## 2-oxoglutarate (2OG) and Fe(II)-dependent oxygenase superfamily protein (At4g16765), Arabidopsis thaliana

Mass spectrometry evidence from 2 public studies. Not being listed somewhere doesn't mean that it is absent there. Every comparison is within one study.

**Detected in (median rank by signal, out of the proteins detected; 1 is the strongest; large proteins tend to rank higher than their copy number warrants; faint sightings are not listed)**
- seed [rank 2800 of 7800 (1 study)]

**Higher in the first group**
- Cvi-0 vs Col-0, imbibed seeds, monosomal fraction — seeds of Arabidopsis thaliana accession Cvi-0 vs seeds of Arabidopsis thaliana accession Col-0 — 2.4x (n=3)
- Cvi-0 vs Col-0, imbibed seeds, polysomal fraction — seeds of Arabidopsis thaliana accession Cvi-0 vs seeds of Arabidopsis thaliana accession Col-0 — 3.6x (n=3)